# cAMP-dependent protein kinase catalytic subunit alpha (PRKACA) in Homo sapiens (entries 1 to 268 of 804)

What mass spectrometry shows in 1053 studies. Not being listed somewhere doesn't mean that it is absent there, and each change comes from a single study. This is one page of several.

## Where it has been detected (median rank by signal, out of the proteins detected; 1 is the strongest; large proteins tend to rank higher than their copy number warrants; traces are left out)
  sperm — rank 240 of 2600 (9 studies, middle half 200 to 340)
  hippocampal graft (Homo sapiens with Mus musculus) — rank 440 of 7600 (1 study)
  left atrium — rank 400 of 5300 (1 study)
  ovary — rank 330 of 3600 (2 studies, 310 to 360)
  adrenal gland — rank 450 of 6300 (3 studies, 260 to 520)
  midbrain organoids — rank 390 of 4400 (2 studies, 350 to 440)
  left ventricle — rank 470 of 5600 (4 studies, 380 to 500)
  interventricular septum — rank 470 of 5400 (1 study)
  right atrium — rank 460 of 5200 (2 studies, 420 to 500)
  temporal cortex — rank 480 of 5300 (1 study)
  T-ALL cells — rank 610 of 7500 (1 study)
  BJ fibroblasts — rank 370 of 2500 (1 study)
  testis — rank 580 of 5700 (1 study)
  semen — rank 330 of 1800 (1 study)
  soleus muscle — rank 540 of 4700 (2 studies, 270 to 800)
  thoracic aorta — rank 660 of 6800 (1 study)
  type 1 skeletal muscle fibers — rank 350 of 1900 (1 study)
  skeletal muscle — rank 380 of 2100 (16 studies, middle half 310 to 480)
  right ventricle myocardium — rank 420 of 2600 (1 study)
  bone marrow plasma cells — rank 520 of 3900 (1 study)
  cardiac organoids — rank 580 of 5000 (2 studies, 580 to 590)
  adrenal medulla — rank 410 of 2400 (1 study)
  middle temporal gyrus — rank 480 of 3200 (1 study)
  visceral adipose tissue — rank 410 of 2400 (2 studies, 360 to 460)
  type 2 skeletal muscle fibers — rank 370 of 1900 (1 study)
  HLE-B3 cells — rank 590 of 4600 (1 study)
  skeletal muscle fibers — rank 410 of 2200 (7 studies, 260 to 570)
  Ishikawa cells — rank 660 of 5400 (2 studies, 190 to 1100)
  iPSC-derived cortical neurons — rank 670 of 5500 (2 studies, 320 to 1000)
  heart — rank 550 of 3500 (4 studies, 400 to 630)
  NCI-H660 cells — rank 910 of 9500 (1 study)
  sensorimotor cortex — rank 540 of 3200 (1 study)
  iPSC-derived cardiomyocytes — rank 750 of 6000 (7 studies, 480 to 4500)
  COR-L24 cells — rank 900 of 8500 (1 study)
  adipocytes — rank 610 of 3700 (2 studies, 580 to 650)
  endothelial cells — rank 660 of 4300 (1 study)
  CD8+ CAR-T cells — rank 820 of 6400 (1 study)
  myocardium — rank 550 of 2800 (1 study)
  subcutaneous adipose tissue — rank 580 of 3100 (4 studies, 360 to 1600)
  TIG-3 cells — rank 860 of 6700 (1 study)
  neurons — rank 800 of 5800 (1 study)
  lentoid bodies — rank 980 of 8700 (1 study)
  bile duct — rank 720 of 4600 (1 study)
  HMy2.C1R cells — rank 940 of 7700 (1 study)
  teratoma — rank 620 of 3400 (1 study)
  DKFZ-BT40 cells — rank 820 of 5600 (1 study)
  iPSC-derived microglia — rank 880 of 6500 (3 studies, 640 to 1600)
  kidney tubular epithelial cells — rank 1100 of 9200 (1 study)
  prostate — rank 760 of 4700 (2 studies, 480 to 1000)
  DKFZ-BT66 cells — rank 840 of 5700 (1 study)
  right atrial appendage — rank 700 of 3900 (1 study)
  temporal lobe — rank 690 of 3800 (1 study)
  platelets — rank 670 of 3500 (5 studies, 290 to 1200)
  mammary epithelial and breast cancer cell lines — rank 750 of 4300 (1 study)
  brain — rank 800 of 4900 (4 studies, 670 to 990)
  PNT1A cells — rank 840 of 5300 (1 study)
  infected red blood cells (Plasmodium falciparum with Homo sapiens) — rank 500 of 1900 (1 study)
  MRC-5 cells — rank 800 of 4700 (2 studies, 530 to 1100)
  GSC456 glioblastoma stem cells — rank 970 of 7000 (1 study)
  femoral artery — rank 700 of 3600 (1 study)
  breast — rank 600 of 2600 (3 studies, 500 to 730)
  muscle-tendon tissue — rank 640 of 3000 (1 study)
  occipital cortex — rank 730 of 3800 (1 study)
  parietal cortex — rank 720 of 3700 (1 study)
  synovial fibroblasts — rank 940 of 6000 (1 study)
  LX-2 cells — rank 1000 of 7300 (2 studies, 1000 to 1100)
  valve interstitial cells — rank 1100 of 7600 (1 study)
  bile — rank 550 of 2000 (2 studies, 530 to 580)
  monocyte-derived macrophages — rank 820 of 4300 (9 studies, middle half 660 to 970)
  iPSC-derived astrocytes (Homo sapiens with JC polyomavirus) — rank 1100 of 7600 (1 study)
  placental villi — rank 710 of 3200 (1 study)
  Ewing sarcoma cells — rank 1100 of 7300 (1 study)
  kidney cortex — rank 1000 of 6200 (1 study)
  LNCaP AI cells — rank 1100 of 6700 (1 study)
  glomeruli — rank 820 of 4000 (2 studies, 630 to 1000)
  JeKo-1 cells — rank 990 of 5500 (1 study)
  LPS141 cells — rank 1100 of 6600 (1 study)
  OPM-2 cells — rank 1200 of 8100 (1 study)
  iPSC-derived cardioids — rank 920 of 4600 (1 study)
  placental villi (Homo sapiens with Zika virus) — rank 780 of 3200 (1 study)
  left ventricle myocardium — rank 720 of 2700 (1 study)
  CHME3 cells — rank 850 of 3800 (1 study)
  KMS-34 cells — rank 950 of 4700 (1 study)
  dorsolateral prefrontal cortex — rank 740 of 2800 (1 study)
  MRC-5 cells (Homo sapiens with Simian adenovirus Y25 with Severe acute respiratory syndrome coronavirus 2) — rank 1100 of 5900 (1 study)
  myoblasts (Homo sapiens with Zika virus) — rank 800 of 3300 (1 study)
  microglia — rank 1200 of 7200 (1 study)
  colon goblet cells — rank 1200 of 6800 (1 study)
  HFF-1 cells (Homo sapiens with Human betaherpesvirus 5) — rank 1000 of 5100 (1 study)
  stem cell-derived cardiomyocyte aggregates — rank 900 of 4000 (1 study)
  red blood cells — rank 380 of 700 (2 studies, 330 to 420)
  myoblasts — rank 740 of 2700 (2 studies, 640 to 840)
  RD cells — rank 1300 of 7700 (2 studies, 900 to 1600)
  KGN cells — rank 910 of 4100 (3 studies, 790 to 1100)
  brown adipocytes — rank 790 of 3100 (1 study)
  Merkel cell carcinoma xenograft tumor (Homo sapiens with Mus musculus) — rank 1500 of 11000 (1 study)
  frontal cortex — rank 860 of 3500 (6 studies, 470 to 1700)
  C-28/I2 cells — rank 900 of 3800 (1 study)
  colon cancer cells — rank 1100 of 6100 (1 study)
  NALM-6 cells — rank 1300 of 8100 (1 study)
  blood platelets — rank 740 of 2600 (4 studies, 380 to 1800)
  ovarian carcinoma — rank 970 of 4400 (1 study)
  iPSC-derived myoblasts — rank 1100 of 5700 (1 study)
  RH36 cells — rank 970 of 4300 (1 study)
  liver — rank 1000 of 4700 (19 studies, middle half 970 to 1300)
  MO3.13 cells — rank 840 of 3200 (1 study)
  pancreatic tumor — rank 1300 of 7600 (3 studies, 1300 to 1400)
  dermal lymphatic endothelial cells — rank 1000 of 4600 (1 study)
  LP-1 cells — rank 1400 of 8100 (1 study)
  H1299 cells — rank 1300 of 7300 (3 studies, 1200 to 1900)
  SW480 and SW620 cells — rank 930 of 3700 (1 study)
  aortic endothelial cells — rank 930 of 3700 (1 study)
  medulla oblongata — rank 830 of 2900 (1 study)
  organotypic epidermis — rank 1300 of 6700 (1 study)
  BT-20 cells — rank 1400 of 8100 (1 study)
  WI-38 cells — rank 780 of 2500 (1 study)
  heart left ventricle — rank 860 of 3100 (5 studies, 420 to 1500)
  prostate cancer cells — rank 1300 of 7100 (3 studies, 750 to 4300)
  skeletal muscle myotubes — rank 910 of 3400 (2 studies, 850 to 970)
  mature monocyte-derived dendritic cells — rank 960 of 3800 (1 study)
  B cells — rank 840 of 2900 (3 studies, 550 to 1700)
  hippocampus — rank 1000 of 4500 (4 studies, 590 to 2100)
  bone marrow stromal cells — rank 830 of 2800 (2 studies, 780 to 890)
  hepatocytes — rank 1000 of 4300 (6 studies, 810 to 2300)
  U251 cells — rank 1200 of 5400 (3 studies, 1000 to 4600)
  RPMI-8226 cells — rank 1200 of 6200 (2 studies, 960 to 1500)
  double-positive cells — rank 1200 of 5800 (1 study)
  cortical organoids — rank 1100 of 4900 (4 studies, 700 to 1800)
  ovarian tumor — rank 1400 of 7300 (3 studies, 1100 to 1400)
  blood neutrophils — rank 1000 of 3800 (7 studies, 810 to 2400)
  pheochromocytoma cells — rank 970 of 3600 (1 study)
  cortical neurons — rank 760 of 2200 (1 study)
  MCF7-TR cells — rank 910 of 3100 (1 study)
  mature monocyte-derived dendritic cells (Homo sapiens with human herpesvirus 1) — rank 1000 of 3800 (1 study)
  H4 neuroglioma cells — rank 960 of 3500 (1 study)
  tumor pericytes — rank 1200 of 5600 (1 study)
  pancreatic neuroendocrine neoplasm — rank 1400 of 7000 (1 study)
  HSMM-C3 cells — rank 1100 of 4100 (1 study)
  A2780 cells — rank 1400 of 7600 (2 studies, 1300 to 1500)
  prefrontal cortex — rank 1200 of 5100 (2 studies, 300 to 2100)
  PC-3 cells — rank 1300 of 5800 (8 studies, middle half 730 to 1500)
  white matter — rank 840 of 2500 (4 studies, 540 to 1400)
  Calu-3 cells (Homo sapiens with Severe acute respiratory syndrome coronavirus 2) — rank 1500 of 7400 (3 studies, 1100 to 3700)
  pancreatic islets — rank 1200 of 4700 (3 studies, 1100 to 2100)
  SEM cells — rank 1500 of 8100 (1 study)
  Ewing sarcoma xenograft tumors (Homo sapiens with Mus musculus) — rank 1300 of 5600 (1 study)
  Tig120 fibroblasts — rank 1000 of 3500 (1 study)
  bone marrow mesenchymal stem cells — rank 1100 of 4000 (3 studies, 790 to 2300)
  liver spheroids — rank 1300 of 5900 (1 study)
  dermal fibroblasts — rank 1300 of 5800 (7 studies, 960 to 3500)
  brainstem organoids — rank 940 of 3000 (1 study)
  endometrium — rank 1100 of 4000 (1 study)
  mobilized peripheral blood CD34+ cells — rank 1600 of 8300 (1 study)
  NCI-H1650 cells — rank 1000 of 3300 (1 study)
  trigeminal ganglion — rank 830 of 2300 (1 study)
  iPSC-derived neurons — rank 1400 of 6800 (4 studies, 760 to 2700)
  coronary artery smooth muscle cells — rank 1100 of 3800 (1 study)
  BE(2)-C cells — rank 1300 of 5400 (2 studies, 1200 to 1400)
  OV81.2 cells — rank 1500 of 7200 (1 study)
  mature monocyte-derived dendritic cells (Homo sapiens with human herpesvirus 2) — rank 1100 of 3800 (1 study)
  uterine fluid — rank 870 of 2400 (1 study)
  craniopharyngioma — rank 1100 of 3600 (1 study)
  CA1 region of hippocampus — rank 1300 of 5300 (1 study)
  meibomian gland carcinoma cells — rank 1100 of 3800 (1 study)
  sonicate fluid — rank 930 of 2700 (1 study)
  astrocytes — rank 1100 of 4000 (3 studies, 1100 to 3400)
  drain fluid — rank 690 of 1500 (1 study)
  monocyte-derived mature dendritic cells — rank 1100 of 3900 (1 study)
  LNCaP cells — rank 1400 of 6400 (4 studies, 980 to 2300)
  OKF6/TERT1 cells — rank 1200 of 4100 (1 study)
  HMC3 cells — rank 1600 of 8200 (1 study)
  T-REx-293 cells — rank 1300 of 5200 (1 study)
  mesenchymal stem cells — rank 1400 of 6300 (3 studies, 1300 to 3300)
  perirhinal cortex — rank 1300 of 4900 (1 study)
  AMO-1 cells — rank 1100 of 3900 (2 studies, 980 to 1300)
  chronic lymphocytic leukemia cells — rank 1100 of 3800 (3 studies, 860 to 1100)
  MV4-11 cells — rank 1500 of 6300 (6 studies, 1000 to 3200)
  appendix — rank 830 of 2000 (1 study)
  peripheral blood mononuclear cells — rank 1500 of 6100 (4 studies, 440 to 3700)
  BJ-5ta cells — rank 1500 of 6400 (1 study)
  metastatic pancreatic ductal adenocarcinoma tumor — rank 1600 of 7000 (1 study)
  HFF-1 cells — rank 1300 of 4700 (4 studies, 960 to 2500)
  H460 cells — rank 1500 of 6500 (1 study)
  exocrine pancreas — rank 1600 of 6700 (1 study)
  primary hepatocytes — rank 1400 of 5400 (2 studies, 1300 to 1500)
  T cells — rank 1200 of 3900 (6 studies, 510 to 3300)
  leukemic stem/progenitor cells — rank 1700 of 7800 (1 study)
  lung tumor — rank 1200 of 4100 (4 studies, 880 to 1500)
  NCI-H2030 cells — rank 1400 of 5600 (2 studies, 810 to 2100)
  esophagus — rank 1500 of 5800 (3 studies, 1100 to 2400)
  HFFF-TERT fibroblasts (Homo sapiens with Human betaherpesvirus 5) — rank 1700 of 7800 (1 study)
  gastric tumor tissue immune cells — rank 780 of 1600 (1 study)
  HCCLM3 cells — rank 1500 of 5800 (1 study)
  jejunal mucosa — rank 1600 of 6400 (1 study)
  PANC-1 cells — rank 1700 of 7200 (4 studies, 1200 to 3900)
  umbilical vein endothelial cells — rank 1300 of 4100 (4 studies, 940 to 2700)
  TT cells — rank 1800 of 8100 (1 study)
  K562 cells — rank 1600 of 6500 (18 studies, middle half 1300 to 2300)
  lung — rank 1200 of 3400 (7 studies, 650 to 5000)
  KBM-7 cells — rank 1700 of 7500 (1 study)
  iPSC-derived cardiac cells — rank 1600 of 6800 (1 study)
  entorhinal cortex — rank 1400 of 4800 (1 study)
  gastric tumor stroma — rank 790 of 1500 (1 study)
  dermal microvascular endothelial cells — rank 1600 of 6700 (2 studies, 1000 to 2200)
  cerebral cortex — rank 1400 of 4700 (4 studies, 540 to 1600)
  colon — rank 1300 of 4400 (6 studies, 320 to 1900)
  HAP1 cells — rank 1700 of 7100 (7 studies, 810 to 3700)
  A375 cells — rank 1600 of 6000 (13 studies, middle half 1300 to 2900)
  SK-MEL-2 cells — rank 1600 of 6600 (1 study)
  UM-UC-3 cells — rank 1500 of 5200 (1 study)
  RD cells (Homo sapiens with Enterovirus A71) — rank 1000 of 2600 (1 study)
  N/TERT-1 keratinocytes — rank 1700 of 6900 (1 study)
  pancreatic β-like cell spheroids — rank 990 of 2400 (1 study)
  skin organoid epidermis — rank 1700 of 7100 (1 study)
  internal thoracic artery endothelial cells — rank 1100 of 3000 (1 study)
  SGBS preadipocytes — rank 1000 of 2600 (1 study)
  monocytes — rank 1100 of 2900 (4 studies, 450 to 1700)
  granulosa cells — rank 1300 of 4000 (4 studies, 690 to 1600)
  jejunal enterocytes — rank 1600 of 6200 (1 study)
  meningioma — rank 830 of 1600 (2 studies, 560 to 1100)
  pancreatic cancer cells — rank 1600 of 6300 (3 studies, 1300 to 5000)
  MDA-MB-468 cells — rank 1900 of 8800 (2 studies, 1000 to 2900)
  myotubes — rank 1200 of 3500 (2 studies, 580 to 1900)
  monocytes (Homo sapiens with Zika virus) — rank 1100 of 2800 (1 study)
  HUVEC — rank 1400 of 4300 (5 studies, 1100 to 2600)
  Burkitt lymphoma tumor — rank 1400 of 4900 (1 study)
  SW620 cells — rank 1700 of 6700 (4 studies, 1300 to 2200)
  Ramos cells — rank 1400 of 4500 (3 studies, 630 to 1700)
  HepG2 cells — rank 1700 of 6700 (17 studies, middle half 1600 to 2300)
  ascending colon — rank 990 of 2300 (1 study)
  A549 cells (Homo sapiens with Simian adenovirus Y25 with Severe acute respiratory syndrome coronavirus 2) — rank 1700 of 6400 (1 study)
  SKOV3-IP1 cells — rank 1700 of 6300 (1 study)
  patient-derived glioblastoma cells — rank 1300 of 4100 (1 study)
  telencephalic organoids — rank 1600 of 5900 (1 study)
  lung microvascular endothelial cells — rank 1400 of 4600 (1 study)
  SupT1 cells — rank 1000 of 2300 (1 study)
  coronary artery endothelial cells — rank 1100 of 2600 (2 studies, 910 to 1300)
  RPE1 cells — rank 1300 of 3800 (4 studies, 1000 to 1500)
  induced regulatory T cells — rank 1300 of 3500 (1 study)
  BT-474 cells — rank 1700 of 6100 (3 studies, 1400 to 3000)
  dental pulp stem cells — rank 1400 of 4400 (1 study)
  stem cell-derived cerebral organoids — rank 1600 of 5600 (1 study)
  CD8+ T cells — rank 1000 of 2400 (2 studies, 530 to 1600)
  anus — rank 1100 of 2600 (1 study)
  osteoblasts — rank 1800 of 7100 (1 study)
  SW480 cells — rank 1800 of 6700 (8 studies, middle half 1500 to 2900)
  meninges — rank 1100 of 2400 (1 study)
  SW1463 cells — rank 2000 of 8600 (1 study)
  MCF-7 cells — rank 1700 of 6100 (22 studies, middle half 1400 to 1800)
  iPSC-derived neural cells — rank 2000 of 8300 (1 study)
  myospheres — rank 1100 of 2500 (1 study)
  MelJuso cells — rank 1300 of 3400 (1 study)
  OECM-1 cells — rank 1800 of 6700 (1 study)
  Jurkat cells — rank 1700 of 6200 (13 studies, middle half 950 to 2600)
  medulloblastoma tumor — rank 2000 of 8300 (1 study)
  monocyte-derived mature dendritic cells (Homo sapiens with Human alphaherpesvirus 1) — rank 1400 of 3900 (1 study)
  cancer-associated fibroblasts — rank 1800 of 6700 (2 studies, 1600 to 2100)
  U-87 MG cells — rank 1900 of 7400 (3 studies, 500 to 4200)
  cerebral organoids — rank 1600 of 5400 (7 studies, 1300 to 4100)
  Caco-2 cells (Homo sapiens with Severe acute respiratory syndrome coronavirus 2) — rank 1600 of 4900 (3 studies, 1200 to 2900)
  neutrophils — rank 1200 of 3100 (4 studies, 640 to 1500)
  NB1 cells — rank 2000 of 8300 (2 studies, 1400 to 2700)
  skin — rank 1300 of 3400 (9 studies, middle half 1200 to 1400)
  HEK293T cells — rank 1700 of 5600 (36 studies, middle half 1400 to 2500)
  thyroid gland — rank 1400 of 4100 (2 studies, 1000 to 1900)
  NCI-H929 cells — rank 2100 of 8500 (1 study)
  HEK293 cells — rank 1800 of 6200 (36 studies, middle half 1500 to 2100)
  skin fibroblasts — rank 1500 of 4300 (6 studies, 1000 to 2400)